## XP_020945400.1 – pre-B-cell leukemia transcription factor-interacting protein 1 in Sus scrofa

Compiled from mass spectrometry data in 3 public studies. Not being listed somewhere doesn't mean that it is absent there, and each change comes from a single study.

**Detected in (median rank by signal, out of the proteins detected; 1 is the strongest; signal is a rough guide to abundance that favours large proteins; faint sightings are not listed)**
- skeletal muscle (thigh) | #350 of 1700 (1 study)
- skeletal muscle (upper arm) | #360 of 1600 (1 study)
- skeletal muscle | #460 of 1800 (2 studies, 370 to 550)
- biceps femoris muscle | #500 of 910 (1 study)
- triceps brachii muscle | #590 of 950 (1 study)

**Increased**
- differentiated vs proliferating, DMD [satellite cells isolated from skeletal muscle of 3-day-old pigs and expanded in culture]: 2x (n=4)
- DMD exon 52 deletion vs wild type, 4 months old [skeletal muscle of domestic pigs]: 4.7x (n=4)